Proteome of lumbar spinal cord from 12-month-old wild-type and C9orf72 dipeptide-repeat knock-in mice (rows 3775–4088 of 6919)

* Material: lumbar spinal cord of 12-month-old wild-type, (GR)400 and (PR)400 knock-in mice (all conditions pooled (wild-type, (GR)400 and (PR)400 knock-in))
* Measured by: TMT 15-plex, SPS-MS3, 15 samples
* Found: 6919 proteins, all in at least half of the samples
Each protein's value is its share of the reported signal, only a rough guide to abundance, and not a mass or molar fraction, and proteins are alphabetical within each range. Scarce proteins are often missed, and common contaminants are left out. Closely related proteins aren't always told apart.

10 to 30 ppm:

| gene name | description |
| --- | --- |
| A2m | Alpha-2-macroglobulin-P |
| Aaas | Aladin |
| Abi2 | Abl interactor 2 |
| Abl2 | Tyrosine-protein kinase ABL2 |
| Acp2 | Lysosomal acid phosphatase |
| Acsl5 | Long-chain-fatty-acid--CoA ligase 5 |
| Adcy5 | Adenylate cyclase type 5 |
| Ago1 | Protein argonaute-1 |
| Akap10 | A-kinase anchor protein 10, mitochondrial |
| Anapc1 | Anaphase-promoting complex subunit 1 |
| Ankrd28 | Serine/threonine-protein phosphatase 6 regulatory ankyrin repeat subunit A |
| Ap1s2 | AP-1 complex subunit sigma-2 |
| Ap3m2 | AP-3 complex subunit mu-2 |
| Apba2 | Amyloid-beta A4 precursor protein-binding family A member 2 |
| Apoa2 | Apolipoprotein A-II |
| Apoc1 | Apolipoprotein C-I |
| Apoh | Beta-2-glycoprotein 1 |
| Aqp1 | Aquaporin-1 |
| Arih2 | E3 ubiquitin-protein ligase ARIH2 |
| Arl6 | ADP-ribosylation factor-like protein 6 |
| Armcx2 | Armadillo repeat-containing X-linked protein 2 |
| Arpp19 | cAMP-regulated phosphoprotein 19 |
| Arxes2/Arxes1 | Adipocyte-related X-chromosome expressed sequence 2 |
| Atf7ip | Activating transcription factor 7-interacting protein 1 |
| Atp11b | Phospholipid-transporting ATPase IF |
| Bag2 | BAG family molecular chaperone regulator 2 |
| Bckdk | Branched-chain alpha-ketoacid dehydrogenase kinase |
| Bloc1s1 | Biogenesis of lysosome-related organelles complex 1 subunit 1 |
| Bltp2 | Bridge-like lipid transfer protein family member 2 |
| Brap | BRCA1-associated protein |
| Btf3 | Transcription factor BTF3 |
| Bzw2 | eIF5-mimic protein 1 |
| Ca4 | Carbonic anhydrase 4 |
| Cacna1e | Voltage-dependent R-type calcium channel subunit alpha-1E |
| Camk1 | Calcium/calmodulin-dependent protein kinase type 1 |
| Camlg | Guided entry of tail-anchored proteins factor CAMLG |
| Cbarp | Voltage-dependent calcium channel beta subunit-associated regulatory protein |
| Cbr2 | Carbonyl reductase [NADPH] 2 |
| Cbx1 | Chromobox protein homolog 1 |
| Cd44 | CD44 antigen |
| Cdc23 | Cell division cycle protein 23 homolog |
| Cdh1 | Cadherin-1 |
| Cdh10 | Cadherin-10 |
| Cdkn2aip | CDKN2A-interacting protein |
| Celf4 | CUGBP Elav-like family member 4 |
| Cep41 | Centrosomal protein of 41 kDa |
| Cfap418 | Cilia- and flagella-associated protein 418 |
| Chat | Choline O-acetyltransferase |
| Clcc1 | Chloride channel CLIC-like protein 1 |
| Clcn3 | H(+)/Cl(-) exchange transporter 3 |
| Clns1a | Methylosome subunit pICln |
| Cmtr1 | Cap-specific mRNA (nucleoside-2'-O-)-methyltransferase 1 |
| Cnksr2 | Connector enhancer of kinase suppressor of ras 2 |
| Cnn2 | Calponin-2 |
| Cog7 | Conserved oligomeric Golgi complex subunit 7 |
| Colgalt1 | Procollagen galactosyltransferase 1 |
| Commd6 | COMM domain-containing protein 6 |
| Commd8 | COMM domain-containing protein 8 |
| Cpq | Carboxypeptidase Q |
| Crppa | D-ribitol-5-phosphate cytidylyltransferase |
| Ctbp2 | C-terminal-binding protein 2 |
| Ctif | CBP80/20-dependent translation initiation factor |
| Dapk3 | Death-associated protein kinase 3 |
| Dcaf8 | DDB1- and CUL4-associated factor 8 |
| Dcakd | Dephospho-CoA kinase domain-containing protein |
| Ddi2 | Protein DDI1 homolog 2 |
| Ddr1 | Epithelial discoidin domain-containing receptor 1 |
| Degs1 | Sphingolipid delta(4)-desaturase DES1 |
| Depdc5 | GATOR1 complex protein DEPDC5 |
| Dgkh | Diacylglycerol kinase eta |
| Dhdh | Trans-1,2-dihydrobenzene-1,2-diol dehydrogenase |
| Dlgap2 | Disks large-associated protein 2 |
| Dmwd | Dystrophia myotonica WD repeat-containing protein |
| Dnajb14 | DnaJ homolog subfamily B member 14 |
| Dnajc27 | DnaJ homolog subfamily C member 27 |
| Dnajc5 | DnaJ homolog subfamily C member 5 |
| Dtx3 | Probable E3 ubiquitin-protein ligase DTX3 |
| Efhd1 | EF-hand domain-containing protein D1 |
| Egfr | Epidermal growth factor receptor |
| Eif2ak2 | Interferon-induced, double-stranded RNA-activated protein kinase |
| Eif2b5 | Translation initiation factor eIF2B subunit epsilon |
| Elfn1 | Protein ELFN1 |
| Elp6 | Elongator complex protein 6 |
| Enpp2 | Autotaxin |
| Erap1 | Endoplasmic reticulum aminopeptidase 1 |
| Ercc4 | DNA repair endonuclease XPF |
| Ercc6l | DNA excision repair protein ERCC-6-like |
| Eri3 | ERI1 exoribonuclease 3 |
| Erlin1 | Erlin-1 |
| Etnk1 | Ethanolamine kinase 1 |
| F8a1 | 40-kDa huntingtin-associated protein |
| Fam131b | Protein FAM131B |
| Fbln5 | Fibulin-5 |
| Fbxl4 | F-box/LRR-repeat protein 4 |
| Fdx2 | Ferredoxin-2, mitochondrial |
| Fgf12 | Fibroblast growth factor 12 |
| Fgfr3 | Fibroblast growth factor receptor 3 |
| Flad1 | FAD synthase |
| Fmnl1 | Formin-like protein 1 |
| Fnbp1l | Formin-binding protein 1-like |
| Frmd4a | FERM domain-containing protein 4A |
| Galc | Galactocerebrosidase |
| Gas2 | Growth arrest-specific protein 2 |
| Gfra1 | GDNF family receptor alpha-1 |
| Ggt5 | Glutathione hydrolase 5 proenzyme |
| Gigyf2 | GRB10-interacting GYF protein 2 |
| Glipr2 | Golgi-associated plant pathogenesis-related protein 1 |
| Glrx2 | Glutaredoxin-2, mitochondrial |
| Golm2 | Protein GOLM2 |
| Gpaa1 | GPI-anchor transamidase component GPAA1 |
| Grin2b | Glutamate receptor ionotropic, NMDA 2B |
| Grm1 | Metabotropic glutamate receptor 1 |
| Gucy1a1 | Guanylate cyclase soluble subunit alpha-1 |
| Guf1 | Translation factor Guf1, mitochondrial |
| Gulp1 | PTB domain-containing engulfment adapter protein 1 |
| Hacl1 | 2-hydroxyacyl-CoA lyase 1 |
| Hecw2 | E3 ubiquitin-protein ligase HECW2 |
| Herc2 | E3 ubiquitin-protein ligase HERC2 |
| Hmgcs2 | Hydroxymethylglutaryl-CoA synthase, mitochondrial |
| Hmgn1 | Non-histone chromosomal protein HMG-14 |
| Hrg | Histidine-rich glycoprotein |
| Hsd11b1 | 11-beta-hydroxysteroid dehydrogenase 1 |
| Hspbp1 | Hsp70-binding protein 1 |
| Ift22 | Intraflagellar transport protein 22 homolog |
| Inpp5d | Phosphatidylinositol 3,4,5-trisphosphate 5-phosphatase 1 |
| Iqgap2 | Ras GTPase-activating-like protein IQGAP2 |
| Irf3 | Interferon regulatory factor 3 |
| Itih4 | Inter alpha-trypsin inhibitor, heavy chain 4 |
| Jcad | Junctional cadherin 5-associated protein |
| Kif1c | Kinesin-like protein KIF1C |
| Kifbp | KIF-binding protein |
| Klkb1 | Plasma kallikrein |
| Kndc1 | Kinase non-catalytic C-lobe domain-containing protein 1 |
| Lamtor2 | Ragulator complex protein LAMTOR2 |
| Larp6 | La-related protein 6 |
| Lgals8 | Galectin-8 |
| Lgmn | Legumain |
| Lhpp | Phospholysine phosphohistidine inorganic pyrophosphate phosphatase |
| Lrrc49 | Leucine-rich repeat-containing protein 49 |
| Lrrc4b | Leucine-rich repeat-containing protein 4B |
| Lrrn1 | Leucine-rich repeat neuronal protein 1 |
| Lyz2 | Lysozyme C-2 |
| Map4k5 | Mitogen-activated protein kinase kinase kinase kinase 5 |
| Mapk9 | Mitogen-activated protein kinase 9 |
| Marcksl1 | MARCKS-related protein |
| Matk | Megakaryocyte-associated tyrosine-protein kinase |
| Mien1 | Migration and invasion enhancer 1 |
| Miga2 | Mitoguardin 2 |
| Mlip | Muscular LMNA-interacting protein |
| Mrc1 | Macrophage mannose receptor 1 |
| Mrpl15 | Large ribosomal subunit protein uL15m |
| Mrpl4 | Large ribosomal subunit protein uL4m |
| Mrpl49 | Large ribosomal subunit protein mL49 |
| Mrps21 | Small ribosomal subunit protein bS21m |
| Mrtfb | Myocardin-related transcription factor B |
| Msi1 | RNA-binding protein Musashi homolog 1 |
| Msra | Mitochondrial peptide methionine sulfoxide reductase |
| Mthfd2l | Bifunctional methylenetetrahydrofolate dehydrogenase/cyclohydrolase 2, mitochondrial |
| Mtm1 | Myotubularin |
| Mtmr10 | Myotubularin-related protein 10 |
| Mtnd1 | NADH-ubiquinone oxidoreductase chain 1 |
| Mtnd5 | NADH-ubiquinone oxidoreductase chain 5 |
| Mtr | Methionine synthase |
| Mtrex | Exosome RNA helicase MTR4 |
| Mxra7 | Matrix-remodeling-associated protein 7 |
| Myh7 | Myosin-7 |
| Myl1 | Myosin light chain 1/3, skeletal muscle isoform |
| Naprt | Nicotinate phosphoribosyltransferase |
| Nav1 | Neuron navigator 1 |
| Ndufb8 | NADH dehydrogenase [ubiquinone] 1 beta subcomplex subunit 8, mitochondrial |
| Necab1 | N-terminal EF-hand calcium-binding protein 1 |
| Nkiras1 | NF-kappa-B inhibitor-interacting Ras-like protein 1 |
| Nlgn3 | Neuroligin-3 |
| Noct | Nocturnin |
| Nt5m | 5'(3')-deoxyribonucleotidase, mitochondrial |
| Ntpcr | Cancer-related nucleoside-triphosphatase homolog |
| Nudcd2 | NudC domain-containing protein 2 |
| Nup214 | Nuclear pore complex protein Nup214 |
| Osbpl2 | Oxysterol-binding protein-related protein 2 |
| Palm3 | Paralemmin-3 |
| Pam16 | Mitochondrial import inner membrane translocase subunit TIM16 |
| Pcyt1a | Choline-phosphate cytidylyltransferase A |
| Pcyt1b | Choline-phosphate cytidylyltransferase B |
| Pdyn | Proenkephalin-B |
| Pgap1 | GPI inositol-deacylase |
| Pgm5 | Phosphoglucomutase-like protein 5 |
| Phactr4 | Phosphatase and actin regulator 4 |
| Pih1d1 | PIH1 domain-containing protein 1 |
| Pik3r2 | Phosphatidylinositol 3-kinase regulatory subunit beta |
| Pip4p2 | Type 2 phosphatidylinositol 4,5-bisphosphate 4-phosphatase |
| Pitpnb | Phosphatidylinositol transfer protein beta isoform |
| Pja1 | E3 ubiquitin-protein ligase Praja-1 |
| Pkn1 | Serine/threonine-protein kinase N1 |
| Pla2g6 | 85/88 kDa calcium-independent phospholipase A2 |
| Plcd3 | 1-phosphatidylinositol 4,5-bisphosphate phosphodiesterase delta-3 |
| Plcd4 | 1-phosphatidylinositol 4,5-bisphosphate phosphodiesterase delta-4 |
| Plekho2 | Pleckstrin homology domain-containing family O member 2 |
| Plppr3 | Phospholipid phosphatase-related protein type 3 |
| Plxdc2 | Plexin domain-containing protein 2 |
| Plxnb3 | Plexin-B3 |
| Pm20d1 | N-fatty-acyl-amino acid synthase/hydrolase PM20D1 |
| Pnck | Calcium/calmodulin-dependent protein kinase type 1B |
| Ppcdc | Phosphopantothenoylcysteine decarboxylase |
| Ppip5k1 | Inositol hexakisphosphate and diphosphoinositol-pentakisphosphate kinase 1 |
| Ppp2r5a | Serine/threonine-protein phosphatase 2A 56 kDa regulatory subunit alpha isoform |
| Ppp6r1 | Serine/threonine-protein phosphatase 6 regulatory subunit 1 |
| Praf2 | PRA1 family protein 2 |
| Prkcg | Protein kinase C gamma type |
| Prmt3 | Protein arginine N-methyltransferase 3 |
| Prpf31 | U4/U6 small nuclear ribonucleoprotein Prp31 |
| Prr18 | Proline-rich protein 18 |
| Psme3ip1 | PSME3-interacting protein |
| Psme4 | Proteasome activator complex subunit 4 |
| Ptgds | Prostaglandin-H2 D-isomerase |
| Q3TQI7 | Splicing factor C9orf78 homolog |
| Rab33b | Ras-related protein Rab-33B |
| Rab3b | Ras-related protein Rab-3B |
| Rbbp4 | Histone-binding protein RBBP4 |
| Rbm12 | RNA-binding protein 12 |
| Rbm22 | Pre-mRNA-splicing factor RBM22 |
| Rcan2 | Calcipressin-2 |
| Rcn1 | Reticulocalbin-1 |
| Rell2 | RELT-like protein 2 |
| Rheb | GTP-binding protein Rheb |
| Rictor | Rapamycin-insensitive companion of mTOR |
| Rimbp2 | RIMS-binding protein 2 |
| Rims3 | Regulating synaptic membrane exocytosis protein 3 |
| Rlbp1 | Retinaldehyde-binding protein 1 |
| Rnd2 | Rho-related GTP-binding protein RhoN |
| Rnf25 | E3 ubiquitin-protein ligase RNF25 |
| Rpa1 | Replication protein A 70 kDa DNA-binding subunit |
| Rpl36 | Large ribosomal subunit protein eL36 |
| Rpl37 | Large ribosomal subunit protein eL37 |
| Rprd1b | Regulation of nuclear pre-mRNA domain-containing protein 1B |
| Rps6kb1 | Ribosomal protein S6 kinase beta-1 |
| S100a4 | Protein S100-A4 |
| S100a9 | Protein S100-A9 |
| Sat2 | Thialysine N-epsilon-acetyltransferase |
| Sco1 | Protein SCO1 homolog, mitochondrial |
| Sco2 | Protein SCO2 homolog, mitochondrial |
| Sdc2 | Syndecan-2 |
| Sec11c | Signal peptidase complex catalytic subunit SEC11C |
| Serpinf2 | Alpha-2-antiplasmin |
| Serping1 | Plasma protease C1 inhibitor |
| Sf3b6 | Splicing factor 3B subunit 6 |
| Sgpl1 | Sphingosine-1-phosphate lyase 1 |
| Sh2b1 | SH2B adapter protein 1 |
| Shank2 | SH3 and multiple ankyrin repeat domains protein 2 |
| Sipa1l3 | Signal-induced proliferation-associated 1-like protein 3 |
| Skic8 | Superkiller complex protein 8 |
| Slc20a1 | Sodium-dependent phosphate transporter 1 |
| Slc22a23 | Solute carrier family 22 member 23 |
| Slc25a24 | Mitochondrial adenyl nucleotide antiporter SLC25A24 |
| Slc25a51 | Mitochondrial nicotinamide adenine dinucleotide transporter SLC25A51 |
| Slc2a13 | Proton myo-inositol cotransporter |
| Slc38a2 | Sodium-coupled neutral amino acid symporter 2 |
| Slc4a3 | Anion exchange protein 3 |
| Slc7a14 | Solute carrier family 7 member 14 |
| Slc8a2 | Sodium/calcium exchanger 2 |
| Slc9a7 | Sodium/hydrogen exchanger 7 |
| Smarca4 | SWI/SNF-related matrix-associated actin-dependent regulator of chromatin subfamily A member 4 |
| Smarce1 | SWI/SNF-related matrix-associated actin-dependent regulator of chromatin subfamily E member 1 |
| Smchd1 | Structural maintenance of chromosomes flexible hinge domain-containing protein 1 |
| Smu1 | WD40 repeat-containing protein SMU1 |
| Snf8 | Vacuolar-sorting protein SNF8 |
| Snrpc | U1 small nuclear ribonucleoprotein C |
| Snx17 | Sorting nexin-17 |
| Snx18 | Sorting nexin-18 |
| Sorcs1 | VPS10 domain-containing receptor SorCS1 |
| Spast | Spastin |
| Spire1 | Protein spire homolog 1 |
| Spock1 | Testican-1 |
| Srpk2 | SRSF protein kinase 2 |
| Ssr3 | Translocon-associated protein subunit gamma |
| Ssrp1 | FACT complex subunit SSRP1 |
| Stom | Stomatin |
| Strbp | Spermatid perinuclear RNA-binding protein |
| Stx5 | Syntaxin-5 |
| Sun2 | SUN domain-containing protein 2 |
| Tbc1d23 | TBC1 domain family member 23 |
| Tbck | TBC domain-containing protein kinase-like protein |
| Tcf25 | Ribosome quality control complex subunit TCF25 |
| Thoc2 | THO complex subunit 2 |
| Thyn1 | Thymocyte nuclear protein 1 |
| Timm22 | Mitochondrial import inner membrane translocase subunit Tim22 |
| Tmco1 | Calcium load-activated calcium channel |
| Tmem106b | Transmembrane protein 106B |
| Tmem229a | Transmembrane protein 229A |
| Tmem245 | Transmembrane protein 245 |
| Tmem43 | Transmembrane protein 43 |
| Tmem9b | Transmembrane protein 9B |
| Tpd52l1 | Tumor protein D53 |
| Tpmt | Thiopurine S-methyltransferase |
| Trappc13 | Trafficking protein particle complex subunit 13 |
| Trappc6b | Trafficking protein particle complex subunit 6B |
| Tusc2 | Tumor suppressor candidate 2 |
| U2af1 | Splicing factor U2AF 35 kDa subunit |
| Ubl3 | Ubiquitin-like protein 3 |
| Ubl5 | Ubiquitin-like protein 5 |
| Uevld | Ubiquitin-conjugating enzyme E2 variant 3 |
| Unc45a | Protein unc-45 homolog A |
| Usp10 | Ubiquitin carboxyl-terminal hydrolase 10 |
| Usp13 | Ubiquitin carboxyl-terminal hydrolase 13 |
| Usp25 | Ubiquitin carboxyl-terminal hydrolase 25 |
| Usp54 | Ubiquitin carboxyl-terminal hydrolase 54 |
| Vps37a | Vacuolar protein sorting-associated protein 37A |
| Vti1a | Vesicle transport through interaction with t-SNAREs homolog 1A |
| Wdr26 | WD repeat-containing protein 26 |
| Xpnpep3 | Xaa-Pro aminopeptidase 3 |
| Xrcc1 | DNA repair protein XRCC1 |
| Ybx3 | Y-box-binding protein 3 |
| Zdhhc5 | Palmitoyltransferase ZDHHC5 |
| Znf326 | DBIRD complex subunit ZNF326 |
| Znf385a | Zinc finger protein 385A |